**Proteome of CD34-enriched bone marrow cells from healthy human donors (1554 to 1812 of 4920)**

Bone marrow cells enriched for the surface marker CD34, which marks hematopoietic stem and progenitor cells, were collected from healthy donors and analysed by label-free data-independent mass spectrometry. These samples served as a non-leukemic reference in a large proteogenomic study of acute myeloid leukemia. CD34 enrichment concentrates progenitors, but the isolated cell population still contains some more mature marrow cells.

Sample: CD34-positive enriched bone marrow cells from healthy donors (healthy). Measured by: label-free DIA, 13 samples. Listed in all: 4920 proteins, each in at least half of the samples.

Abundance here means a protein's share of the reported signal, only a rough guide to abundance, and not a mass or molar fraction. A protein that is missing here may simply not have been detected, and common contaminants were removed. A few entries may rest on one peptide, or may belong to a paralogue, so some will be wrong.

gene name	protein	abundance (ppm)	seen in
NT5C2	Cytosolic purine 5'-nucleotidase	71	13/13
ALDH4A1	Delta-1-pyrroline-5-carboxylate dehydrogenase, mitochondrial	71	13/13
SNX12	Sorting nexin-12	71	13/13
ERMP1	Endoplasmic reticulum metallopeptidase 1	71	13/13
H0YIV9	Glutamyl-tRNA(Gln) amidotransferase subunit C, mitochondrial	71	13/13
GMPR2	GMP reductase 2	70	13/13
PQBP1	Polyglutamine-binding protein 1	70	13/13
BLMH	Bleomycin hydrolase	70	13/13
NIPSNAP2	Protein NipSnap homolog 2	70	13/13
CIT	Citron Rho-interacting kinase	70	11/13
CUL3	Cullin-3	70	13/13
PRPF31	U4/U6 small nuclear ribonucleoprotein Prp31	70	13/13
NENF	Neudesin	70	13/13
YBX3	Y-box-binding protein 3	70	13/13
QDPR	Dihydropteridine reductase	70	13/13
POLR2D	DNA-directed RNA polymerase II subunit RPB4	70	12/13
TMEM11	Transmembrane protein 11, mitochondrial	70	13/13
SMARCE1	SWI/SNF-related matrix-associated actin-dependent regulator of chromatin subfamily E member 1	70	13/13
FMNL1	Formin-like protein 1	70	13/13
YLPM1	YLP motif-containing protein 1	70	13/13
PPP3CA	Protein phosphatase 3 catalytic subunit alpha	70	13/13
MRPS23	Small ribosomal subunit protein mS23	70	13/13
ALAD	Delta-aminolevulinic acid dehydratase	70	13/13
GBA1	Lysosomal acid glucosylceramidase	70	11/13
FDFT1	Squalene synthase	69	12/13
HIBADH	3-hydroxyisobutyrate dehydrogenase, mitochondrial	69	13/13
DOCK8	Dedicator of cytokinesis protein 8	69	13/13
SPTLC1	Serine palmitoyltransferase 1	69	13/13
DUSP23	Dual specificity protein phosphatase 23	69	13/13
ADGRF3	Adhesion G-protein coupled receptor F3	69	12/13
SNAP23	Synaptosomal-associated protein 23	69	13/13
KCNAB2	Voltage-gated potassium channel subunit beta-2	69	13/13
FKBP11	Peptidyl-prolyl cis-trans isomerase FKBP11	69	13/13
FBXO3	F-box only protein 3	69	7/13
ELOB	Elongin-B	69	13/13
PTMS	Parathymosin	69	13/13
SPCS1	Signal peptidase complex subunit 1	69	12/13
COX17	Cytochrome c oxidase copper chaperone	69	13/13
ATP6V0D1	V-type proton ATPase subunit d 1	69	13/13
GTF2A2	Transcription initiation factor IIA subunit 2	69	13/13
TMEM167A	Protein kish-A	69	13/13
GCDH	Glutaryl-CoA dehydrogenase, mitochondrial	69	13/13
SNCA	Alpha-synuclein	69	13/13
ANAPC5	Anaphase-promoting complex subunit 5	69	13/13
PCK2	Phosphoenolpyruvate carboxykinase [GTP], mitochondrial	69	13/13
SAFB	Scaffold attachment factor B1	69	13/13
MLKL	Mixed lineage kinase domain-like protein	68	13/13
SREK1	Splicing regulatory glutamine/lysine-rich protein 1	68	13/13
ENY2	Transcription and mRNA export factor ENY2	68	13/13
CGGBP1	CGG triplet repeat-binding protein 1	68	13/13
NDUFA7	NADH dehydrogenase [ubiquinone] 1 alpha subcomplex subunit 7	68	13/13
IKZF1	DNA-binding protein Ikaros	68	13/13
VPS4B	Vacuolar protein sorting-associated protein 4B	68	13/13
SAR1B	Small COPII coat GTPase SAR1B	68	10/13
WASF2	Actin-binding protein WASF2	68	13/13
CPT2	Carnitine O-palmitoyltransferase 2, mitochondrial	68	13/13
HDAC2	Histone deacetylase 2	68	13/13
C11orf54	Ester hydrolase C11orf54	68	13/13
MRPL20	Large ribosomal subunit protein bL20m	68	13/13
PSMD3	26S proteasome non-ATPase regulatory subunit 3	68	13/13
XPNPEP1	Xaa-Pro aminopeptidase 1	68	13/13
CMBL	Carboxymethylenebutenolidase homolog	68	13/13
YARS2	Tyrosine--tRNA ligase, mitochondrial	68	13/13
NDUFS5	NADH dehydrogenase [ubiquinone] iron-sulfur protein 5	67	13/13
TST	Thiosulfate sulfurtransferase	67	13/13
MGST1	Microsomal glutathione S-transferase 1	67	12/13
SRPK2	SRSF protein kinase 2	67	13/13
BAG6	Large proline-rich protein BAG6	67	13/13
ACSF3	Malonate--CoA ligase ACSF3, mitochondrial	67	13/13
FLOT2	Flotillin-2	67	13/13
IGF2BP2	Insulin-like growth factor 2 mRNA-binding protein 2	67	13/13
GNAI3	Guanine nucleotide-binding protein G(i) subunit alpha-3	67	13/13
SPTAN1	Spectrin alpha chain, non-erythrocytic 1	67	13/13
IRF3	Interferon regulatory factor 3	67	11/13
MBNL1	Muscleblind-like protein 1	67	13/13
RRP1	Ribosomal RNA processing protein 1 homolog A	66	13/13
PCBD2	Pterin-4-alpha-carbinolamine dehydratase 2	66	13/13
SDF2L1	Stromal cell-derived factor 2-like protein 1	66	13/13
TPD52	Tumor protein D52	66	13/13
DDX46	Probable ATP-dependent RNA helicase DDX46	66	13/13
NIPSNAP1	Protein NipSnap homolog 1	66	13/13
SRRM2	Serine/arginine repetitive matrix protein 2	66	13/13
PIN4	Peptidyl-prolyl cis-trans isomerase NIMA-interacting 4	66	13/13
MYO1F	Unconventional myosin-If	66	13/13
SART3	Spliceosome associated factor 3, U4/U6 recycling protein	66	13/13
SF3B4	Splicing factor 3B subunit 4	66	13/13
NOMO3/NOMO2	BOS complex subunit NOMO3	66	13/13
CTBP2	C-terminal-binding protein 2	66	13/13
TWF2	Twinfilin-2	66	13/13
NDUFA9	NADH dehydrogenase [ubiquinone] 1 alpha subcomplex subunit 9, mitochondrial	66	13/13
CSTF1	Cleavage stimulation factor subunit 1	66	13/13
HEBP2	Heme-binding protein 2	66	13/13
CLINT1	Clathrin interactor 1	66	13/13
CYRIB	CYFIP-related Rac1 interactor B	66	13/13
TUBB6	Tubulin beta-6 chain	66	13/13
CHRAC1	Chromatin accessibility complex protein 1	66	12/13
MARS1	Methionine--tRNA ligase, cytoplasmic	66	13/13
RELA	Transcription factor p65	66	13/13
RPS6KA3	Ribosomal protein S6 kinase alpha-3	66	13/13
EXOC5	Exocyst complex component 5	65	13/13
LAMTOR4	Ragulator complex protein LAMTOR4	65	13/13
THBS4	Thrombospondin-4	65	10/13
HINT2	Adenosine 5'-monophosphoramidase HINT2	65	13/13
EIF3J	Eukaryotic translation initiation factor 3 subunit J	65	13/13
MAP4	Microtubule-associated protein 4	65	13/13
PGRMC1	Membrane-associated progesterone receptor component 1	65	13/13
NOVA2	RNA-binding protein Nova-2	65	10/13
SNX5	Sorting nexin-5	65	13/13
GPD2	Glycerol-3-phosphate dehydrogenase, mitochondrial	65	13/13
CNP	2',3'-cyclic-nucleotide 3'-phosphodiesterase	65	13/13
THOP1	Thimet oligopeptidase	65	13/13
CAPZA2	F-actin-capping protein subunit alpha-2	65	13/13
BRCC3	Lys-63-specific deubiquitinase BRCC36	65	13/13
TMOD3	Tropomodulin-3	65	13/13
ITGB3	Integrin beta-3	65	13/13
RFC2	Replication factor C subunit 2	65	13/13
OSTF1	Osteoclast-stimulating factor 1	65	13/13
CAMK1D	Calcium/calmodulin-dependent protein kinase type 1D	65	12/13
MBD3	Methyl-CpG-binding domain protein 3	65	13/13
UHRF1	E3 ubiquitin-protein ligase UHRF1	65	13/13
IL18	Interleukin-18	65	13/13
COIL	Coilin	64	11/13
RNF114	E3 ubiquitin-protein ligase RNF114	64	13/13
THYN1	Thymocyte nuclear protein 1	64	13/13
IGLL1	Immunoglobulin lambda-like polypeptide 1	64	12/13
KIF2A	Kinesin-like protein KIF2A	64	13/13
MYCBP	c-Myc-binding protein	64	13/13
MTDH	Protein LYRIC	64	13/13
SRP68	Signal recognition particle subunit SRP68	64	13/13
PUS1	Pseudouridylate synthase 1 homolog	64	13/13
CPOX	Oxygen-dependent coproporphyrinogen-III oxidase, mitochondrial	64	13/13
PMPCA	Mitochondrial-processing peptidase subunit alpha	64	13/13
MRM3	rRNA methyltransferase 3, mitochondrial	64	13/13
MAD2L1	Mitotic spindle assembly checkpoint protein MAD2A	64	11/13
CHD3	Chromodomain-helicase-DNA-binding protein 3	64	13/13
UBXN4	UBX domain-containing protein 4	64	13/13
ISOC1	Isochorismatase domain-containing protein 1	64	13/13
PPAT	Amidophosphoribosyltransferase	64	13/13
NUDCD2	NudC domain-containing protein 2	64	13/13
LZIC	Protein LZIC	63	13/13
MRPL17	Large ribosomal subunit protein bL17m	63	13/13
GFUS	GDP-L-fucose synthase	63	13/13
FUBP3	Far upstream element-binding protein 3	63	13/13
TMSB4X	Thymosin beta-4	63	13/13
NUCB2	Nucleobindin-2	63	13/13
NUCKS1	Nuclear ubiquitous casein and cyclin-dependent kinase substrate 1	63	13/13
TIPRL	TIP41-like protein	63	13/13
NDUFS6	NADH dehydrogenase [ubiquinone] iron-sulfur protein 6, mitochondrial	63	13/13
SMCHD1	Structural maintenance of chromosomes flexible hinge domain-containing protein 1	63	13/13
SURF4	Surfeit locus protein 4	63	13/13
EIF5B	Eukaryotic translation initiation factor 5B	63	13/13
PFKM	ATP-dependent 6-phosphofructokinase, muscle type	63	13/13
RRBP1	Ribosome-binding protein 1	63	13/13
ILK	Scaffold protein ILK	63	13/13
TCEAL3	Transcription elongation factor A protein-like 3	63	13/13
GPS1	COP9 signalosome complex subunit 1	63	13/13
ERO1A	ERO1-like protein alpha	63	13/13
DNAJC7	DnaJ homolog subfamily C member 7	63	13/13
EIF3M	Eukaryotic translation initiation factor 3 subunit M	63	13/13
SMC1A	Structural maintenance of chromosomes protein 1A	63	13/13
MTAP	S-methyl-5'-thioadenosine phosphorylase	63	13/13
BLOC1S2	Biogenesis of lysosome-related organelles complex 1 subunit 2	63	13/13
SLC25A11	Mitochondrial 2-oxoglutarate/malate carrier protein	63	13/13
CYCS	Cytochrome c	62	13/13
DYNC1H1	Cytoplasmic dynein 1 heavy chain 1	62	13/13
DENR	Density-regulated protein	62	13/13
PEPD	Xaa-Pro dipeptidase	62	13/13
SERPINA7	Thyroxine-binding globulin	62	12/13
UCHL5	Ubiquitin carboxyl-terminal hydrolase isozyme L5	62	13/13
NCLN	BOS complex subunit NCLN	62	13/13
GDI1	Rab GDP dissociation inhibitor alpha	62	13/13
GLYR1	Cytokine-like nuclear factor N-PAC	62	13/13
SMC4	Structural maintenance of chromosomes protein 4	62	13/13
MRE11	Double-strand break repair protein MRE11	62	13/13
GSTM1	Glutathione S-transferase Mu 1	62	11/13
USP10	Ubiquitin carboxyl-terminal hydrolase 10	62	13/13
UBA3	NEDD8-activating enzyme E1 catalytic subunit	62	13/13
POR	NADPH--cytochrome P450 reductase	62	13/13
TMX3	Protein disulfide-isomerase TMX3	62	13/13
ITGAL	Integrin alpha-L	62	13/13
PPP4C	Serine/threonine-protein phosphatase 4 catalytic subunit	62	13/13
DPM1	Dolichol-phosphate mannosyltransferase subunit 1	62	13/13
RFC4	Replication factor C subunit 4	62	13/13
COPB1	Coatomer subunit beta	62	13/13
TM9SF2	Transmembrane 9 superfamily member 2	62	13/13
KCTD12	BTB/POZ domain-containing protein KCTD12	62	13/13
CHMP2A	Charged multivesicular body protein 2a	62	11/13
ELMO1	Engulfment and cell motility protein 1	61	13/13
UPF1	Regulator of nonsense transcripts 1	61	13/13
PFDN5	Prefoldin subunit 5	61	13/13
PITPNB	Phosphatidylinositol transfer protein beta isoform	61	13/13
STING1	Stimulator of interferon genes protein	61	13/13
KBTBD11	Kelch repeat and BTB domain-containing protein 11	61	13/13
FXR2	RNA-binding protein FXR2	61	13/13
NUDT1	Oxidized purine nucleoside triphosphate hydrolase	61	13/13
HSD17B11	Estradiol 17-beta-dehydrogenase 11	61	13/13
MT-CYB	Cytochrome b	61	13/13
PPCS	Phosphopantothenate--cysteine ligase	61	13/13
PSMG2	Proteasome assembly chaperone 2	61	12/13
TSNAX	Translin-associated protein X	61	13/13
RAB32	Ras-related protein Rab-32	61	13/13
AARSD1	Alanyl-tRNA editing protein Aarsd1	61	13/13
DCTD	Deoxycytidylate deaminase	61	13/13
DDI2	Protein DDI1 homolog 2	61	13/13
FAF2	FAS-associated factor 2	61	13/13
TERF2IP	Telomeric repeat-binding factor 2-interacting protein 1	61	13/13
NUP58	Nucleoporin p58/p45	61	13/13
ELAC2	Zinc phosphodiesterase ELAC protein 2	61	13/13
PRKCD	Protein kinase C delta type	61	13/13
DYNC1I2	Cytoplasmic dynein 1 intermediate chain 2	61	13/13
COASY	Bifunctional coenzyme A synthase	61	13/13
VBP1	Prefoldin subunit 3	61	13/13
TMEM33	Transmembrane protein 33	61	13/13
DARS2	Aspartate--tRNA ligase, mitochondrial	61	13/13
GNB4	Guanine nucleotide-binding protein subunit beta-4	61	13/13
TM9SF3	Transmembrane 9 superfamily member 3	61	13/13
EEF1E1	Eukaryotic translation elongation factor 1 epsilon-1	61	13/13
SLC25A22	Mitochondrial glutamate carrier 1	60	13/13
PSME3IP1	PSME3-interacting protein	60	13/13
UBLCP1	Ubiquitin-like domain-containing CTD phosphatase 1	60	13/13
CLIC4	Chloride intracellular channel protein 4	60	13/13
DPF2	Zinc finger protein ubi-d4	60	13/13
FUNDC2	FUN14 domain-containing protein 2	60	12/13
FKBP8	Peptidyl-prolyl cis-trans isomerase FKBP8	60	13/13
SUGT1	Protein SGT1 homolog	60	13/13
GRPEL1	GrpE protein homolog 1, mitochondrial	60	13/13
ITPA	Inosine triphosphate pyrophosphatase	60	13/13
TYMS	Thymidylate synthase	60	13/13
RAB5B	Ras-related protein Rab-5B	60	13/13
MRPS16	Small ribosomal subunit protein bS16m	60	13/13
NIFK	MKI67 FHA domain-interacting nucleolar phosphoprotein	60	13/13
PMPCB	Mitochondrial-processing peptidase subunit beta	60	13/13
PRKACA	cAMP-dependent protein kinase catalytic subunit alpha	60	13/13
DDX21	Nucleolar RNA helicase 2	60	13/13
MRPL47	Large ribosomal subunit protein uL29m	60	13/13
METTL13	eEF1A lysine and N-terminal methyltransferase	60	13/13
LYAR	Cell growth-regulating nucleolar protein	60	13/13
H3C15	Histone H3.2	60	13/13
ERGIC1	Endoplasmic reticulum-Golgi intermediate compartment protein 1	60	13/13
FAM136A	Protein FAM136A	60	13/13
NAT10	RNA cytidine acetyltransferase	60	13/13
CCAR1	Cell division cycle and apoptosis regulator protein 1	60	13/13
UNC13D	Protein unc-13 homolog D	60	13/13
NCBP1	Nuclear cap-binding protein subunit 1	60	13/13
ACAD9	Complex I assembly factor ACAD9, mitochondrial	60	13/13
NUP35	Nucleoporin NUP35	60	13/13
LCP2	Lymphocyte cytosolic protein 2	60	13/13
LETM1	Mitochondrial proton/calcium exchanger protein	60	13/13
LSM4	U6 snRNA-associated Sm-like protein LSm4	59	13/13
MRPS5	Small ribosomal subunit protein uS5m	59	13/13
WASH3P/WASH2P	Putative WAS protein family homolog 3	59	13/13
EHD1	EH domain-containing protein 1	59	13/13
COPS2	COP9 signalosome complex subunit 2	59	13/13
BRIX1	Ribosome biogenesis protein BRX1 homolog	59	13/13
RAD50	DNA repair protein RAD50	59	13/13
QTRT1	Queuine tRNA-ribosyltransferase catalytic subunit 1	59	11/13
HNRNPUL1	Heterogeneous nuclear ribonucleoprotein U-like protein 1	59	13/13
TOMM34	Mitochondrial import receptor subunit TOM34	59	13/13
PES1	Pescadillo homolog	59	13/13